SAOUHSC_01187 – Non-specific serine/threonine protein kinase, Staphylococcus aureus

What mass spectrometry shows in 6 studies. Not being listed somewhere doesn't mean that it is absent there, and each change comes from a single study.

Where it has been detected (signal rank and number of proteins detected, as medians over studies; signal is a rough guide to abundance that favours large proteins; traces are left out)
• cultured cells — no. 620 of 1500 (5 studies, 550 to 750)

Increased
• culture supernatant of Staphylococcus aureus NCTC 8325 cells; sorafenib (1.5 µM) vs DMSO: 3.6-fold (n=4)
• Staphylococcus aureus cultures exposed to acidic DMEM; stp deletion vs wild type: 2.8-fold (n=4)

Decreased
• Staphylococcus aureus cultures exposed to acidic DMEM; pknB deletion vs wild type: quantified only in wild type (n=4)
• Staphylococcus aureus USA300 JE2 strains grown in Mueller-Hinton broth; monensin-resistant mutant 1 vs susceptible parent strain: 2.9-fold (n=2)

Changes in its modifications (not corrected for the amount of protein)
• S162 phosphorylation (Q2FZ64): Staphylococcus aureus cultures exposed to acidic DMEM; stp deletion vs wild type: 7.6-fold higher (n=4)
• T161 phosphorylation (Q2FZ64): Staphylococcus aureus cultures exposed to acidic DMEM; stp deletion vs wild type: 3.7-fold higher (n=4)
• T161 phosphorylation (Q2FZ64): Staphylococcus aureus NCTC 8325 cells; acidic pH 5.5 vs pH 7.4, wild type: 2.4-fold higher (n=4)
• T164 phosphorylation (Q2FZ64): Staphylococcus aureus NCTC 8325 cells; acidic pH 5.5 vs pH 7.4, wild type: 3.2-fold higher (n=4)
• T166 phosphorylation (Q2FZ64): Staphylococcus aureus NCTC 8325 cells; acidic pH 5.5 vs pH 7.4, wild type: 4.7-fold higher (n=4)
• T230 phosphorylation (Q2FZ64): Staphylococcus aureus cultures exposed to acidic DMEM; stp deletion vs wild type: 27-fold higher (n=4)
• T230 phosphorylation (Q2FZ64): Staphylococcus aureus NCTC 8325 cells; stp deletion vs wild type, both at pH 5.5: 42-fold higher (n=4)
• T230 phosphorylation (Q2FZ64): Staphylococcus aureus NCTC 8325 cells; acidic pH 5.5 vs pH 7.4, wild type: 5.7-fold higher (n=4)
• T288 phosphorylation (Q2FZ64): Staphylococcus aureus cultures exposed to acidic DMEM; stp deletion vs wild type: 12-fold higher (n=4)
• T288 phosphorylation (Q2FZ64): Staphylococcus aureus NCTC 8325 cells; stp deletion vs wild type, both at pH 5.5: 25-fold higher (n=4)
• T288 phosphorylation (Q2FZ64): Staphylococcus aureus NCTC 8325 cells; acidic pH 5.5 vs pH 7.4, wild type: 2-fold higher (n=4)